# CDH5 Cadherin-5, Sus scrofa

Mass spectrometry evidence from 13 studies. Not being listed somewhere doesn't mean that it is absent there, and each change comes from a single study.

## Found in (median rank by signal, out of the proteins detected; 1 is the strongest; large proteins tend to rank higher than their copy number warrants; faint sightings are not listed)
- lung: rank 370 of 4600 (1 study)
- blood plasma: rank 220 of 1000 (1 study)
- lung: rank 700 of 4200 (2 studies, 660 to 730)
- lung upper lobe: rank 690 of 2900 (1 study)
- lung lower lobe: rank 720 of 3200 (1 study)
- cerebrospinal fluid: rank 400 of 740 (1 study)
- endometrium: rank 1300 of 5100 (1 study)
- glomerulus: rank 780 of 1400 (1 study)
- longissimus dorsi muscle: rank 1800 of 5100 (1 study)
- liver: rank 3200 of 5600 (1 study)
- pancreas: rank 3500 of 6500 (2 studies, 2900 to 4000)

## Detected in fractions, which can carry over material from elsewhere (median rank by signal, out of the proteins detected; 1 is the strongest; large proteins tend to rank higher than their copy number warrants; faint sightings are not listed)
- blood plasma, depleted of abundant proteins: rank 210 of 1100 (1 study)

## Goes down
- 6 months vs 0 months old, large-body Lijiang pigs [longissimus dorsi muscle of large-body Lijiang pigs]: 1.7x (n=3)